**Formin-binding protein 1-like (FNBP1L), Gallus gallus**

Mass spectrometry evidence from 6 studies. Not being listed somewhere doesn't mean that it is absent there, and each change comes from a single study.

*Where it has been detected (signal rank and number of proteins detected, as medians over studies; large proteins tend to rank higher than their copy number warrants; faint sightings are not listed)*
- brain	rank 1300 of 6300 (1 study)
- chondrogenic micromass culture	rank 1600 of 5900 (1 study)
- midbrain	rank 2100 of 5800 (1 study)
- bursa of Fabricius (Gallus gallus with Reticuloendotheliosis virus)	rank 2300 of 5600 (1 study)
- liver	rank 2800 of 5300 (1 study)
- DT40 cells	rank 3500 of 6100 (1 study)